Little elongation complex subunit 1 (ICE1), Homo sapiens

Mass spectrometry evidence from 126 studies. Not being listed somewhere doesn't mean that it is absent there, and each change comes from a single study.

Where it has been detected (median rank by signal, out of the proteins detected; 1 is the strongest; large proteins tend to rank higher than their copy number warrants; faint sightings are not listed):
• BT-20 cells: #2300 of 8100 (1 study)
• D283 Med cells: #2800 of 9600 (1 study)
• CD4+ CAR-T cells: #2300 of 5100 (1 study)
• heart left ventricle: #1700 of 2500 (1 study)
• RC-K8 cells: #2900 of 7800 (1 study)
• cervical squamous cell carcinoma cells: #2700 of 6300 (1 study)
• embryoid bodies: #3400 of 9500 (1 study)
• HEK293T cells: #3200 of 7000 (5 studies, 1900 to 6700)
• Huh7 cells (Homo sapiens with Severe acute respiratory syndrome coronavirus 2): #3300 of 7600 (1 study)
• Huh7 cells: #3800 of 9800 (3 studies, 3200 to 7000)
• fibroblasts: #3400 of 7600 (1 study)
• KYSE-270 cells: #3700 of 8300 (1 study)
• Flp-In T-REx 293 cells: #3800 of 8300 (1 study)
• SEM cells: #3800 of 8100 (1 study)
• MAST109 cells: #4000 of 8700 (1 study)
• JJN-3 cells: #3900 of 8400 (1 study)
• T-REx-293 cells: #4000 of 8900 (1 study)
• MDA-MB-468 cells: #4500 of 11000 (1 study)
• HEK293 cells: #3800 of 7700 (10 studies, middle half 2800 to 5200)
• A549 cells (Homo sapiens with Influenza A virus): #4200 of 8800 (2 studies, 3000 to 5400)
• peripheral blood leukemia cells: #3400 of 5800 (1 study)
• mesenchymal stem cells: #3700 of 6800 (1 study)
• MM.1S cells: #4100 of 8300 (1 study)
• OPM-2 cells: #4100 of 8100 (1 study)
• LP-1 cells: #4100 of 8100 (1 study)
• 293T cells: #4000 of 7600 (1 study)
• 293T cells (Homo sapiens with Severe acute respiratory syndrome coronavirus 2): #4000 of 7600 (1 study)
• NCI-H1568 cells: #3900 of 7200 (1 study)
• Mast97 cells: #4300 of 8700 (1 study)
• SUM159PT cells: #3800 of 6800 (2 studies, 3300 to 4300)
• NALM-6 cells: #4300 of 8100 (1 study)
• SH-SY5Y cells: #4600 of 9000 (6 studies, 3600 to 6300)
• OECM-1 cells: #4000 of 6700 (1 study)
• K562 cells: #4500 of 8200 (3 studies, 4300 to 4600)
• T-ALL cells: #4300 of 7500 (1 study)
• HT-1080 cells: #4600 of 8500 (2 studies, 4500 to 4700)
• KCNR cells: #4700 of 8700 (1 study)
• DKFZ-BT66 cells: #3800 of 5700 (1 study)
• NCI-H929 cells: #4700 of 8500 (1 study)
• QBI-293 cells: #4300 of 7000 (1 study)
• CD4+ T cells: #4500 of 7700 (1 study)
• K029A cells: #4100 of 6300 (1 study)
• HEK293 Flp-In cells: #4800 of 8400 (1 study)
• PEO1 cells: #4200 of 6300 (1 study)
• SK-MEL-28 cells: #5500 of 11000 (1 study)
• MIA PaCa-2 cells: #4400 of 7000 (1 study)
• embryonic stem cells: #5200 of 9300 (2 studies, 4700 to 5700)
• MD55A3 cells: #4700 of 7700 (1 study)
• U2OS cells: #4800 of 8000 (3 studies, 4100 to 5600)
• KBM-7 cells: #4700 of 7500 (1 study)
• induced pluripotent stem cells: #4800 of 7600 (2 studies, 4700 to 4900)
• glioblastoma cells: #4700 of 7200 (1 study)
• EA.hy926 cells: #4900 of 7900 (2 studies, 4300 to 5500)
• SNU-C5 cells (Homo sapiens with Escherichia coli): #5300 of 9100 (1 study)
• HT-29 cells: #4600 of 6800 (1 study)
• SNU-C5 cells: #5000 of 8000 (1 study)
• A549 cells: #5100 of 8100 (2 studies, 4800 to 5300)
• iPSC-derived retinal pigment epithelium: #5000 of 7600 (1 study)
• HCT116 cells: #5700 of 9900 (2 studies, 5600 to 5800)
• Flp-In 293 cells: #5100 of 7700 (1 study)
• MCF7 cells: #5500 of 8400 (4 studies, 2000 to 5700)
• MDA-MB-231 cells: #5800 of 9300 (4 studies, 1900 to 6300)
• BT-549 cells: #5200 of 7500 (1 study)
• Merkel cell carcinoma xenograft tumor (Homo sapiens with Mus musculus): #6200 of 11000 (1 study)
• 1321N1 cells: #6400 of 11000 (1 study)
• iPSC-derived cardiomyocytes: #5800 of 8600 (2 studies, 4300 to 7300)
• A375 cells: #5900 of 9000 (1 study)
• trophectoderm-like cells: #5800 of 8600 (1 study)
• PC-3 cells: #6300 of 9000 (1 study)

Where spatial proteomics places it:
• nucleus: U2OS cells, Flp-In 293 cells, HEK293 cells
• centrosome (UniProt gives nucleus and cajal body): HEK293 cells

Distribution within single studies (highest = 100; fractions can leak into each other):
• HCC38 cells 100, BT-20 cells 97, MDA-MB-157 cells 89, CAL-51 cells 75, down to HCC1419 cells 49
• A3 cells 100, RPMI-8402 cells 74, RCH-ACV cells 71, MOLT-4 cells 71, down to CCRF-SB cells 39
• KYSE-270 cells 100, TT cells 7, SU.86.86 cells 6, COR-L24 cells 4
• fractions of HEK293T cells: REEP5-positive ER membrane vesicles 100, microsomes 80, whole 31

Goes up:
• human HEK293T cells; MLN4924 (2 µM, 24 h) vs DMSO: 1.6× (n=3)
• human HEK293T cells; chronic heat stress 39 °C for 1 day vs 37 °C, Hsp90α knockout: 3× (n=3)
• human HEK293T cells; chronic heat stress 39 °C for 4 days vs 37 °C, Hsp90α knockout: 2.3× (n=3)
• human HFFF-TERT fibroblasts; MG132 (from 2 h after infection) vs no MG132, in vaccinia virus infection at 12 h: 1.8× (n=3)
• human K029A melanoma cells; chronic BRAF-inhibitor resistant vs parental, both DMSO-treated: 1.5× (n=3)
• human MCF7 breast cancer cells; long-term estrogen-deprived (LTED) vs parental, both serum-starved and unstimulated: 2× (n=3)
• human MCF7 breast cancer cells; tamoxifen-resistant (TAMR) cells with 4-hydroxytamoxifen vs parental cells in normal medium: 1.6× (n=3)
• chromatin fraction of human U2OS ARH3 knockout cells; olaparib vs DMSO, both ARH3 knockout with 90 min H2O2: 1.5× (n=4)

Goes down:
• human A549 lung carcinoma cells; cisplatin vs dimethylformamide vehicle: 1.8× (n=5)
• cultured human cells (FamC set); Torin vs DMSO: 1.3× (n=4)
• embryoid bodies differentiated from human hi12 iPSCs vs human hi12 induced pluripotent stem cells; embryoid bodies vs iPSCs: 1.5× (n=3)
• human HEK293T cells; chronic heat stress 39 °C for 4 days vs 37 °C, Hsp90β knockout: 1.7× (n=3)
• human HEK293T cells; cysteine-free medium vs complete medium (24 h): 1.7× (n=4)
• human HMC3 microglial cells; Torin2 (24 h) vs DMSO: 1.7× (n=3)
• proliferative early-passage human IMR90 lung fibroblasts; Inflachromene (5 days) vs untreated: quantified only in untreated (n=3)
• proliferative early-passage human IMR90 lung fibroblasts; DMAG-17 (3 days) vs untreated: 1.8× (n=3)
• proliferative early-passage human IMR90 lung fibroblasts; serum starvation (0.01% FBS, 1 day) vs complete medium: 1.5× (n=3)
• human IMR90 lung fibroblasts; replicative senescent vs proliferative cells: 1.5× (n=4)
• induced hepatocytes differentiated from human iPSCs in culture vs human induced pluripotent stem cells; induced hepatocytes vs iPSCs, both control: quantified only in iPSC control (n=5)
• human iPSC-derived cardiomyocytes; day 60 vs day 5 of maturation, cTnC D65A mutant: 7.9× (n=3)
• human iPSC-derived endothelial cells vs human induced pluripotent stem cells; iPSC-derived endothelial cells (day 21) vs undifferentiated iPSCs: quantified only in iPSC (n=3)
• human KOLF2.1J iPSCs differentiated into neurons in culture; day 3 of neuronal differentiation vs undifferentiated iPSCs: 1.7× (n=5)
• human KOLF2.1J iPSCs differentiated into neurons in culture; day 7 of neuronal differentiation vs undifferentiated iPSCs: 1.9× (n=5)
• human NGN3-inducible iPSC-derived neurons (NGN3m line) differentiated in culture; day 5 vs day 3 of doxycycline-induced NGN3 differentiation: quantified only in Day 3 (n=3)
• human Ff-I01 iPSCs differentiated into hepatocyte-like cells in 2D culture; day 4 of differentiation vs day 0 iPSCs: 2.1× (n=2)
• human Ff-I01 iPSCs differentiated into hepatocyte-like cells in 2D culture; day 11 of differentiation vs day 0 iPSCs: 1.4× (n=3)
• human Ff-I01 iPSCs differentiated into hepatocyte-like cells in 2D culture; day 13 of differentiation vs day 0 iPSCs: 2.3× (n=3)
• human Ff-I01 iPSCs differentiated into hepatocyte-like cells in 2D culture; day 17 of differentiation vs day 0 iPSCs: 5.7× (n=2)
• human Ff-I01 iPSCs differentiated into hepatocyte-like cells in 2D culture; day 21 of differentiation vs day 0 iPSCs: 3.6× (n=3)
• human pancreatic ductal adenocarcinoma cells; JWJ-01-306 (5 days) vs DMSO: 1.5× (n=3)
• pancreatic cells differentiated in vitro from human embryonic stem cell line HUES8; day 59 duct-like organoids vs day 13 pancreatic progenitors: 1.7× (n=3)
• human PC3 cells; compound T (48 h) vs DMSO: 1.6× (n=3)
• human ReNcell neural stem cells differentiated into neurons; day 3 vs day 0 of neuronal induction, 2D culture: 1.5× (n=2)
• human ReNcell neural stem cells differentiated into neurons; day 8 vs day 0 of neuronal induction, 2D culture: 1.6× (n=2)
• human ReNcell neural stem cells differentiated into neurons; day 18 vs day 0 of neuronal induction, 2D culture: 1.5× (n=2)
• human SH-SY5Y neuroblastoma cells; differentiation for 10 days vs undifferentiated, wild type: 1.8× (n=3)
• human SK-N-BE2 neuroblastoma cells expressing Cas9; MPP8 knockout vs non-targeting control: quantified only in NTC control (n=3)
• human SW1222 colorectal cancer cells; hypoxia vs normoxia, both at pH 6.4: 2.1× (n=3)
• human SW1222 colorectal cancer cells; acidic pH 6.4 vs pH 7.4, both in hypoxia: 1.7× (n=3)

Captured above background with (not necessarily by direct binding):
• anti-p62 immunoprecipitates from human A549 cells vs IgG control immunoprecipitates from human A549 cells; p62 pull-down vs IgG control, untreated cells: 5.5× (n=4)
• streptavidin BioID pull-downs from human HEK293 T-REx Flp-In cells; BirA*-CAPAM pull-down vs BirA* alone: 2.6× (n=3)
• streptavidin BioID pull-downs from human HEK293 T-REx Flp-In cells; BirA*-CAPAM pull-down vs NLS-BirA*: 2.5× (n=3)
• tandem affinity purifications from human HEK Flp-In cells; INTS13 C-terminal deletion pull-down vs GFP control, normal growth: quantified only in INTS13 normal (n=4)
• tandem affinity purifications from human HEK Flp-In cells; INTS13 C-terminal deletion pull-down vs GFP control, heat stress: quantified only in INTS13 heat (n=4)
• streptavidin pull-downs from human HEK293T cells transiently expressing BirA* fusion proteins; BirA*-CoREST1 pull-down vs BirA*-NLS: 3.6× (n=3)
• streptavidin pull-downs from human HEK293T cells transiently expressing BirA* fusion proteins; BirA*-PHF21A pull-down vs BirA*-NLS: 5.8× (n=3)
• anti-FLAG pull-downs from nuclear extract of human induced pluripotent stem cells; MBD3-3xFLAG pull-down vs untagged control pull-down: quantified only in MBD3-FLAG (n=3)
• BioID proximity-labelled proteins from human T-REx HEK293 cells; NS5 BioID vs negative control: 36× (n=4)

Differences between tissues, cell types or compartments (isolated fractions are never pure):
• Homo sapiens CD4+ T cells; nucleus vs cytosol, resting cells: 8× higher (n=3)
• human HEK293T cells expressing cleavable epitope-tagged REEP5; microsomes vs cell lysate: 2.4× higher (n=3)
• human HEK293T cells expressing cleavable epitope-tagged SEC61b; microsomes vs cell lysate: 1.7× higher (n=3)

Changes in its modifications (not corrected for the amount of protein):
• K1218 acetylation (Q9Y2F5): human HAP1 cells; MS-275 (3 µM, 24 h) vs untreated: 1.5× lower (n=3)
• K1218 acetylation (Q9Y2F5): human HAP1 cells; HDAC3 knockout with catalytically inactive HDAC3 vs wild type: 2× higher (n=3)
• K499 acetylation (Q9Y2F5): human HAP1 cells; MS-275 (3 µM, 24 h) vs untreated: 1.5× lower (n=3)
• K499 acetylation (Q9Y2F5): human HAP1 cells; HDAC3 knockout with catalytically inactive HDAC3 vs wild type: 1.4× higher (n=3)
• K503 acetylation (Q9Y2F5): human HAP1 cells; HDAC3 knockout with catalytically inactive HDAC3 vs wild type: 2.2× higher (n=3)
• K869 acetylation (Q9Y2F5): human HAP1 cells; MS-275 (3 µM, 24 h) vs untreated: 1.5× lower (n=3)
• K869 acetylation (Q9Y2F5): human HAP1 cells; HDAC3 knockout with catalytically inactive HDAC3 vs wild type: 2.4× higher (n=3)
• S1249 phosphorylation (Q9Y2F5): human OVCAR5 ovarian cancer cells; cisplatin for 24 h vs untreated, V5-CT45 cells: 1.9× lower (n=4)
• S1331 phosphorylation (Q9Y2F5): human SW-480 colorectal adenocarcinoma cells; LB-100 (4 µM, 12 h) vs untreated: 2.1× lower (n=4)
• S1692 phosphorylation (Q9Y2F5): human 59M ovarian cancer cells; CT45 siRNA vs control siRNA, carboplatin: 5.4× higher (n=4)
• S1692 phosphorylation (Q9Y2F5): human RPE-1 retinal pigment epithelial cells; DYRK1A(WT)-SFB overexpression vs parental: 1.5× lower (n=4)
• S1692 phosphorylation (Q9Y2F5): human RPE-1 retinal pigment epithelial cells; kinase-dead DYRK1A(K188R)-SFB vs wild-type DYRK1A-SFB overexpression: 1.4× higher (n=4)
• S1692 phosphorylation (Q9Y2F5): human U251 glioblastoma cells; 10 µM ALGERNON (72 h) vs untreated: 2.3× higher (n=4)
• S1697 phosphorylation (Q9Y2F5): human 59M ovarian cancer cells; CT45 siRNA vs control siRNA, carboplatin: 3.4× higher (n=4)
• S1697 phosphorylation (Q9Y2F5): human MIA PaCa-2 cells; 10% serum (10 min) vs untreated: 5.1× lower (n=4)
• S1697 phosphorylation (Q9Y2F5): human RPE-1 retinal pigment epithelial cells; DYRK1A(WT)-SFB overexpression vs parental: 1.9× higher (n=4)
• S1697 phosphorylation (Q9Y2F5): human RPE-1 retinal pigment epithelial cells; kinase-dead DYRK1A(K188R)-SFB vs wild-type DYRK1A-SFB overexpression: 2.2× lower (n=4)
• S1699 phosphorylation (Q9Y2F5): human 59M ovarian cancer cells; CT45 siRNA vs control siRNA, carboplatin: 5.4× higher (n=4)
• S1712 phosphorylation (Q9Y2F5): human DLD-1 cells; 10% serum (10 min) vs untreated: 1.7× lower (n=4)
• S1712 phosphorylation (Q9Y2F5): human MIA PaCa-2 pancreatic cancer cells; MRTX1257 (24 h) vs DMSO: 1.6× lower (n=4)
• S1712 phosphorylation (Q9Y2F5): human PANC-1 pancreatic carcinoma cells; vvDD-IL2 vaccinia virus infection vs mock: 1.6× lower (n=4)
• S1712 phosphorylation (Q9Y2F5): human RPE-1 retinal pigment epithelial cells; DYRK1A(WT)-SFB overexpression vs parental: 1.8× higher (n=4)
• S1712 phosphorylation (Q9Y2F5): human RPE-1 retinal pigment epithelial cells; kinase-dead DYRK1A(K188R)-SFB vs wild-type DYRK1A-SFB overexpression: 1.6× lower (n=4)
• S1838 phosphorylation (Q9Y2F5): human BL-2 Burkitt lymphoma cells; 30 min anti-IgM stimulation vs unstimulated, both with DMSO solvent: 1.5× higher (n=2)
• S1854 phosphorylation (Q9Y2F5): human OVCAR5 ovarian cancer cells; cisplatin for 24 h vs untreated, V5 control cells: 1.8× lower (n=4)
• S1854 phosphorylation (Q9Y2F5): human retinal pigment epithelial cells; okadaic acid vs untreated: 1.4× lower (n=3)
• S1854 phosphorylation (Q9Y2F5): human SW-480 colorectal adenocarcinoma cells; LB-100 (4 µM, 12 h) vs untreated: 1.6× lower (n=4)
• S1854 phosphorylation (Q9Y2F5): human SW837 colorectal cancer cells; MRTX1257 (72 h) vs DMSO: 1.5× lower (n=4)
• S1903 phosphorylation (Q9Y2F5): human 59M ovarian cancer cells; CT45 siRNA vs control siRNA, untreated: 2× higher (n=4)
• S1903 phosphorylation (Q9Y2F5): human RPE1 epithelial cells; DYRK1B-SFB overexpression (doxycycline, 36 h) vs DYRK1B control line: 2× lower (n=2)
• S1903 phosphorylation (Q9Y2F5): human SW-480 colorectal adenocarcinoma cells; LB-100 (4 µM, 12 h) vs untreated: 2.1× lower (n=4)
• S255 phosphorylation (Q9Y2F5): human HaCaT cells; 10% serum (10 min) vs untreated: 2.3× lower (n=4)
• S255 phosphorylation (Q9Y2F5): human OVCAR5 ovarian cancer cells; cisplatin for 24 h vs untreated, V5-CT45 cells: quantified only in CT45 untreated (n=4)
• S255 phosphorylation (Q9Y2F5): human SW-480 colorectal adenocarcinoma cells; LB-100 (4 µM, 12 h) vs untreated: 1.6× lower (n=4)
• S516 phosphorylation (Q9Y2F5): human PANC-1 pancreatic carcinoma cells; vvDD-IL2 vaccinia virus infection vs mock: 1.9× lower (n=4)
• S533 phosphorylation (Q9Y2F5): human OVCAR5 ovarian cancer cells; cisplatin for 24 h vs untreated, V5 control cells: 2.4× lower (n=4)
• S533 phosphorylation (Q9Y2F5): human OVCAR5 ovarian cancer cells; cisplatin for 24 h vs untreated, V5-CT45 cells: 3× lower (n=4)
• S533 phosphorylation (Q9Y2F5): human PANC-1 pancreatic carcinoma cells; vvDD-IL2 vaccinia virus infection vs mock: 1.3× lower (n=4)
• S533 phosphorylation (Q9Y2F5): human RPE1 epithelial cells; DYRK1B-SFB overexpression (doxycycline, 36 h) vs DYRK1B control line: 1.3× lower (n=2)
• S533 phosphorylation (Q9Y2F5): human SW837 colorectal cancer cells; MRTX1257 (24 h) vs DMSO: 1.5× lower (n=4)
• S925 phosphorylation (Q9Y2F5): human MIA PaCa-2 pancreatic cancer cells; MRTX1257 (24 h) vs DMSO: 1.3× lower (n=4)
• S925 phosphorylation (Q9Y2F5): human OVCAR5 ovarian cancer cells; cisplatin for 24 h vs untreated, V5 control cells: 2× lower (n=4)
• S925 phosphorylation (Q9Y2F5): human OVCAR5 ovarian cancer cells; cisplatin for 24 h vs untreated, V5-CT45 cells: 5.9× lower (n=4)
• S958 phosphorylation (Q9Y2F5): human HaCaT cells; 10% serum (10 min) vs untreated: 81× lower (n=4)
• S960 phosphorylation (Q9Y2F5): human cardiac myocytes (HCM) in culture; 10% serum (10 min) vs untreated: 7× lower (n=4)
• S960 phosphorylation (Q9Y2F5): human HaCaT cells; 10% serum (10 min) vs untreated: 1.7× lower (n=4)
• S960 phosphorylation (Q9Y2F5): human retinal pigment epithelial cells; okadaic acid vs untreated: 1.4× lower (n=3)
• S960 phosphorylation (Q9Y2F5): human RPE-1 retinal pigment epithelial cells; kinase-dead DYRK1A(K188R)-SFB vs wild-type DYRK1A-SFB overexpression: 1.3× lower (n=4)
• T1642 phosphorylation (Q9Y2F5): human BT-474 cells; 10% serum (10 min) vs untreated: 1.9× lower (n=4)
• T1642 phosphorylation (Q9Y2F5): human cardiac myocytes (HCM) in culture; 10% serum (10 min) vs untreated: 1.8× lower (n=4)
• T1642 phosphorylation (Q9Y2F5): human ML-1 cells; 10% serum (10 min) vs untreated: 2.1× lower (n=4)
• T252 phosphorylation (Q9Y2F5): human DLD-1 cells; 10% serum (10 min) vs untreated: 32× lower (n=4)